Mitochondrial carnitine/acylcarnitine carrier protein (Slc25a20), Rattus norvegicus

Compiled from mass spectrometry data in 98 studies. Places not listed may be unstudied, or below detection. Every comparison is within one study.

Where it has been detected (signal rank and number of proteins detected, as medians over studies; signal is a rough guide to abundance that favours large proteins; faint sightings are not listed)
- left ventricle	#270 of 5400 (1 study)
- kidney tubules	#280 of 5900 (1 study)
- right ventricle	#220 of 3200 (2 studies, 180 to 260)
- glomerulus	#340 of 6200 (1 study)
- heart ventricle	#230 of 2100 (1 study)
- heart	#240 of 2000 (12 studies, middle half 160 to 400)
- cultured neuronal cells	#420 of 6300 (1 study)
- R28 cells	#420 of 4200 (1 study)
- heart left ventricle	#380 of 3000 (4 studies, 240 to 870)
- ovary	#350 of 2400 (1 study)
- right atrium	#550 of 5700 (1 study)
- liver microtissues	#220 of 880 (1 study)
- primary hepatocytes	#370 of 2200 (1 study)
- left atrium	#610 of 5600 (1 study)
- spermatocytes	#570 of 4300 (1 study)
- liver	#480 of 3000 (14 studies, middle half 380 to 590)
- bone marrow mesenchymal stromal cells	#760 of 7300 (1 study)
- PC12 cells	#540 of 3600 (1 study)
- atrial cardiomyocytes	#600 of 4400 (1 study)
- Sertoli cells	#680 of 4400 (1 study)
- nucleus accumbens	#870 of 5900 (2 studies, 800 to 930)
- cardiomyocyte-neuron co-culture	#560 of 2500 (1 study)
- spinal cord	#910 of 5500 (4 studies, 780 to 1700)
- spermatids	#800 of 4200 (1 study)
- muscle	#540 of 1400 (1 study)
- submandibular gland	#980 of 4700 (1 study)
- trigeminal ganglion	#1000 of 4800 (1 study)
- biotube graft	#610 of 1600 (1 study)
- testis	#840 of 3000 (4 studies, 640 to 1400)
- INS-1E cells	#1200 of 6300 (2 studies, 910 to 1500)
- kidney	#980 of 4000 (6 studies, 500 to 1400)
- cardiomyocytes	#940 of 3500 (4 studies, 500 to 1900)
- INS-1 832/13 cells	#960 of 3200 (1 study)
- NR8383 cells	#1100 of 3700 (2 studies, 870 to 1200)
- hippocampus	#1200 of 4600 (8 studies, middle half 1100 to 1400)
- plantaris muscle	#620 of 1100 (1 study)
- lung	#1300 of 5100 (3 studies, 1000 to 3500)
- medial amygdala	#1400 of 4500 (1 study)
- lateral septum	#1300 of 3800 (1 study)
- skeletal muscle	#1200 of 2600 (2 studies, 520 to 1800)
- cerebral cortex	#1500 of 3900 (1 study)
- NR8383 macrophages	#880 of 1300 (1 study)
- INS-1 cells	#1700 of 5000 (1 study)
- primitive heart tube	#2100 of 7100 (1 study)
- prostate	#1600 of 3900 (1 study)
- cortical neurons	#1500 of 3300 (2 studies, 1300 to 1700)
- frontal cortex	#2000 of 5800 (2 studies, 880 to 3200)
- oligodendrocyte precursor cells	#1600 of 3400 (1 study)
- astrocytes	#1700 of 3700 (1 study)
- colon	#1200 of 1800 (1 study)
- brain	#1700 of 3200 (6 studies, 1400 to 2300)
- cerebellar white matter	#2200 of 4900 (1 study)
- neocortex	#1800 of 3300 (1 study)
- heart primordium	#2800 of 7200 (1 study)
- RCS cells	#1900 of 3400 (1 study)
- cerebellum molecular layer	#2700 of 5100 (1 study)
- neurointermediate lobe of pituitary	#3500 of 7400 (2 studies, 2700 to 4300)
- medial prefrontal cortex	#3000 of 4500 (1 study)

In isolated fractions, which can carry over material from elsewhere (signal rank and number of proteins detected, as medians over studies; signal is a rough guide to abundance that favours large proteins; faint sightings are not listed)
- right ventricle, mitochondria	#260 of 2500 (1 study)
- frontal cortex, synaptosomes	#460 of 6700 (1 study)
- heart, mitochondria	#180 of 790 (1 study)
- INS-1E cells, nucleus	#660 of 9300 (1 study)
- spermatids, manchette	#320 of 1700 (1 study)
- kidney, mitochondria	#240 of 810 (1 study)
- INS-1E cells, membranes	#890 of 9300 (1 study)
- cultured neurons, membranes	#480 of 2300 (1 study)
- L6 myoblasts, membranes	#860 of 6200 (1 study)
- liver, microsomes	#860 of 5400 (1 study)

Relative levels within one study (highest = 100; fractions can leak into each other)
- right ventricle 100, left ventricle 92, right atrium 27, left atrium 22
- heart 100, liver 79, skeletal muscle 60, testis 49, down to spleen 6
- kidney 100, testis 92, skeletal muscle 63, lung 22
- angiotumoroids 100, microvascular fragment spheroids 69, tumor cell spheroids 39
- fractions of INS-1E cells: nucleus 100, membranes 48, whole 24

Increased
- angiotumoroid (tumor cells plus microvascular fragments) vs tumor cell spheroid — angiotumoroids of primary rat breast tumor cells co-cultured with adipose-derived microvascular fragments in low-attachment culture vs spheroids of primary rat breast tumor cells grown in low-attachment culture — 2.2x (n=4)

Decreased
- myocardial infarction vs sham operation, 15 days after operation — heart tissue of rats — 1.9x (n=3)

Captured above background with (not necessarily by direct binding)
- UV crosslinking vs no UV, after pacSph labelling — streptavidin pull-downs of pacSph-labelled sphingolipid-protein complexes from Sgpl1-knockout rat Ins1E cells — 23x (n=4, technical repeats)

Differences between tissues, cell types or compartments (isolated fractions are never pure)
- brain vs liver — Rattus norvegicus — 3.3x lower (n=3)
- cardiac fibroblasts vs cardiomyocytes — Rattus norvegicus — 1.7x lower (n=3)
- membrane fraction vs total lysate — Rattus norvegicus INS-1E cells — 1.5x higher (n=3)
- nucleus vs total lysate — Rattus norvegicus INS-1E cells — 3.9x higher (n=3)
- kidney vs lung — Rattus norvegicus — 2.8x higher (n=8, technical repeats)
- kidney vs liver — Rattus norvegicus — 1.9x lower (n=3)
- left atrium vs left ventricle — heart tissue of rats — 4x lower (n=3)
- liver vs brain — Rattus norvegicus — 4.4x higher (n=8, technical repeats)
- lung vs kidney — Rattus norvegicus — 4.5x lower (n=4)
- right atrium vs right ventricle — heart tissue of rats — 3.6x lower (n=3)
- testis vs liver, both fresh frozen — Rattus norvegicus — 1.7x lower (n=4)